**Small ribosomal subunit protein uS14B (RPS29B), Saccharomyces cerevisiae [P41058]**

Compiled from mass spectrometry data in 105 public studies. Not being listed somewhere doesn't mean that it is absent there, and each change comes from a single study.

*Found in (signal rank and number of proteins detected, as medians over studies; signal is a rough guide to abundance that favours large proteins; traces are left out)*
cultured cells	#360 of 3000 (85 studies, middle half 220 to 700)
colonies	#470 of 2500 (1 study)
meiotic cells	#690 of 2600 (1 study)

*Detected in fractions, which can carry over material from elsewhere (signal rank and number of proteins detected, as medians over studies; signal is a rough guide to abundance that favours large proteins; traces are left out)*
cultured cells, nucleus	#80 of 3300 (1 study)
cultured cells, 78,000 g pellet	#85 of 2800 (1 study)
cultured cells, 24,000 g pellet	#100 of 3400 (1 study)
cultured cells, 12,000 g pellet	#120 of 3600 (1 study)
cultured cells, 1,000 g pellet	#140 of 3900 (1 study)
cultured cells, cytosol	#120 of 2600 (1 study)
cultured cells, 3,000 g pellet	#180 of 3900 (1 study)
cultured cells, 6,000 g pellet	#190 of 4000 (1 study)
cultured cells, size-exclusion fraction 6 (high molecular weight)	#110 of 580 (1 study)
cultured cells, size-exclusion fraction 5 (high molecular weight)	#120 of 610 (1 study)
cultured cells, insoluble fraction	#320 of 3200 (2 studies, 280 to 370)
cultured cells, vacuolar membrane	#300 of 2600 (1 study)
cultured cells, soluble fraction	#310 of 1800 (1 study)
cultured cells, crude membranes	#450 of 3500 (1 study)
cultured cells, polysome fraction F4	#240 of 810 (1 study)
cultured cells, mitochondria	#500 of 2800 (3 studies, 390 to 790)
cultured cells, ribosomes	#520 of 1900 (1 study)
cultured cells, vacuoles	#590 of 2000 (1 study)
cultured cells, chromatin	#1000 of 4000 (1 study)

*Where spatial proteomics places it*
ribosome	yeast cells

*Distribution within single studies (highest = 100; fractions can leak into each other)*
fractions of cultured cells: crude membranes 100, whole 59, carbonate-washed membranes 30, ER membranes, Rtn1 immunoisolation 13
fractions of cultured cells: 100 kDa filter retentate 100, 30 kDa filter retentate 1, 50 kDa filter retentate 1
fractions of cultured cells: 78,000 g pellet 100, cytosol 33, 24,000 g pellet 33, 1,000 g pellet 25, down to 6,000 g pellet 13

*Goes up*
42 °C for 60 min vs 25 °C, wild type — Saccharomyces cerevisiae cells — 1.9-fold (n=3)
0.45 mM H2O2 (15 min) vs untreated, monosome fraction — sucrose gradient fractions of formaldehyde-crosslinked cytoplasmic extracts from Saccharomyces cerevisiae BY4741 cells — 4-fold (n=4)
10 mM 3-AT (15 min) vs untreated, monosome fraction — sucrose gradient fractions of formaldehyde-crosslinked cytoplasmic extracts from Saccharomyces cerevisiae BY4741 cells — 13-fold (n=4)

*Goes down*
tunicamycin (4 h) vs untreated — wild-type Saccharomyces cerevisiae cells grown in SCD medium — 1.7-fold (n=4)
tunicamycin (4 h) vs untreated, in rpn4 deletion cells — wild-type Saccharomyces cerevisiae cells grown in SCD medium — 1.6-fold (n=4)
nitrogen limitation (C/N 50) vs carbon limitation — Saccharomyces cerevisiae chemostat cultures at dilution rate 0.2 per hour — 1.5-fold (n=2)
42 °C for 60 min vs 25 °C, Hsf1-depleted Msn2/4-deleted cells — Saccharomyces cerevisiae cells — 1.9-fold (n=3)
Hsf1 depletion with Msn2/Msn4 deletion vs wild type, at 37 °C for 60 min — Saccharomyces cerevisiae cells — 1.7-fold (n=3)
10 h vs 0 h in sporulation medium — diploid SK1 budding yeast cells — 1.6-fold (n=3)
spe1 deletion vs wild type, both under 6 h nitrogen starvation — Saccharomyces cerevisiae BY4741 yeast cells — 1.8-fold (n=4)
8 mM DTT (2 h) vs untreated — whole-cell homogenate of Saccharomyces cerevisiae (strain SSY122) cells grown in SCD medium — 2-fold (n=3)
ethanol vs glucose as carbon source, wild type — Saccharomyces cerevisiae cells — 1.5-fold (n=4)
37 °C vs 23 °C in wild type — mitochondria isolated from Saccharomyces cerevisiae YPH499 cells — 2-fold (n=4)

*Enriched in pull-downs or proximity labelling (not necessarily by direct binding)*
Dhh1-TAP pull-down vs total extract — TAP-tag purifications from Saccharomyces cerevisiae cells vs total protein extract of Saccharomyces cerevisiae cells — quantified only in Dhh1 pull-down (n=3)
Lsm1-TAP pull-down vs total extract — TAP-tag purifications from Saccharomyces cerevisiae cells vs total protein extract of Saccharomyces cerevisiae cells — quantified only in Lsm1 pull-down (n=3)
Lsm7-TAP pull-down vs total extract — TAP-tag purifications from Saccharomyces cerevisiae cells vs total protein extract of Saccharomyces cerevisiae cells — quantified only in Lsm7 pull-down (n=3)
Pat1-TAP pull-down vs total extract — TAP-tag purifications from Saccharomyces cerevisiae cells vs total protein extract of Saccharomyces cerevisiae cells — quantified only in Pat1 pull-down (n=3)
Myc-tagged wild-type Stm1 pull-down vs control pull-down — anti-Myc pull-downs from Saccharomyces cerevisiae cells — 6.9-fold (n=3)
Myc-tagged N-terminal deletion Stm1 pull-down vs control pull-down — anti-Myc pull-downs from Saccharomyces cerevisiae cells — 4.8-fold (n=3)
Stm1 pull-down vs GFP control pull-down — anti-c-Myc pull-downs from Saccharomyces cerevisiae cells treated with cycloheximide — 14-fold (n=3)
Stm1 deltaIDR pull-down vs GFP control pull-down — anti-c-Myc pull-downs from Saccharomyces cerevisiae cells treated with cycloheximide — 11-fold (n=3)
Prp43-TAP pull-down vs untagged control pull-down — TAP pull-downs from Saccharomyces cerevisiae BY4741 cells grown in YPD — 13-fold (n=4)
Aim11-HA pull-down vs empty vector — anti-HA immunoprecipitates from isolated mitochondria of Saccharomyces cerevisiae — quantified only in Aim11-HA (n=2)

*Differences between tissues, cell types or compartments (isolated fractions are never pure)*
Elo3-isolated ER membranes vs whole cell lysate — Saccharomyces cerevisiae cells expressing Elo3 bait grown in SCD complete medium — 7.9-fold lower (n=3)
Rtn1-isolated ER membranes vs whole cell lysate — Saccharomyces cerevisiae cells expressing Rtn1 bait grown in SCD complete medium — 17-fold lower (n=3)

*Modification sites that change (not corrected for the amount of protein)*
S25 phosphorylation (P41058): starvation vs exponential growth — Saccharomyces cerevisiae BY4741 cells — 2.1-fold lower (n=2)